**Gallus gallus CETN2, Uncharacterized protein**

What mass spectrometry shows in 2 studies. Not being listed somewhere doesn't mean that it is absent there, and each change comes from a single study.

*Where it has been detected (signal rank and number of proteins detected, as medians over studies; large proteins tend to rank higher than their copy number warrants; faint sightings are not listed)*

* midbrain; rank 2100 of 5800 (1 study)
* DT40 cells; rank 3600 of 6100 (1 study)

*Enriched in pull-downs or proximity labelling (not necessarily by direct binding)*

* pull-downs of centriolar satellites from sucrose gradient fractions of chicken DT40 cells expressing PCM1-GFP; anti-GFP pull-down of PCM1-GFP vs IgG control pull-down: quantified only in anti-GFP PCM1 (n=5)
* pull-downs of centriolar satellites from sucrose gradient fractions of chicken STIL knockout DT40 cells expressing PCM1-GFP; anti-GFP pull-down of PCM1-GFP vs IgG control pull-down, in STIL knockout cells: quantified only in anti-GFP PCM1 (n=4)
* pull-downs of centriolar satellites from sucrose gradient fractions of chicken CEP152 knockout DT40 cells expressing PCM1-GFP; anti-GFP pull-down of PCM1-GFP vs IgG control pull-down, in CEP152 knockout cells: quantified only in anti-GFP PCM1 (n=3)